== RACG – Rho-related protein racG, Entamoeba histolytica ==

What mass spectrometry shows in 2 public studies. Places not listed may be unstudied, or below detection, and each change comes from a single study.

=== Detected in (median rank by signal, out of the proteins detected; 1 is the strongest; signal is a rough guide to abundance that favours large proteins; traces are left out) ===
• cultured cells	no. 250 of 1800 (1 study)
• 3D intestinal model (Homo sapiens with Entamoeba histolytica)	no. 610 of 1200 (1 study)

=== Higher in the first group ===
• Entamoeba histolytica infection vs uninfected — 3D intestinal tissue model of human colon — quantified only in infected (n=3)